## Photosystem II protein D1 (psbA) in Triticum aestivum [P12463]

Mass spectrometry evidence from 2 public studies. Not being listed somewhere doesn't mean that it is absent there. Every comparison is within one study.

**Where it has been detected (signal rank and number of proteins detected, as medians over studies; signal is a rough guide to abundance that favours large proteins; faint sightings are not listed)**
* leaf; #70 of 4100 (1 study)

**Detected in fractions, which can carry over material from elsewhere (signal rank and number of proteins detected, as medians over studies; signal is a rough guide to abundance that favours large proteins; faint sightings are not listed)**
* leaf, chloroplasts; #65 of 550 (1 study)

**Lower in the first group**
* leaves of hydroponically grown wheat seedlings (cultivar Leningradskaya 6); drought (20% PEG-6000, 8 days) vs control: 1.5x (n=3)